Title: Trypanosoma brucei Tb927.5.1430 64 kDa invariant surface glycoprotein

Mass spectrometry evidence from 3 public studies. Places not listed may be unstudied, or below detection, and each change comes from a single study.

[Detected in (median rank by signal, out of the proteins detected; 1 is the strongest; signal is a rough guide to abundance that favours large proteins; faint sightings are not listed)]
cultured cells [rank 1600 of 3000 (2 studies, 1300 to 1800)]
bloodstream form [rank 2400 of 3900 (1 study)]

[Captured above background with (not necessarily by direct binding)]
CARP3-BirA* proximity labelling vs control [streptavidin pull-downs from Trypanosoma brucei bloodstream forms]: quantified only in CARP3-BirA* (n=3)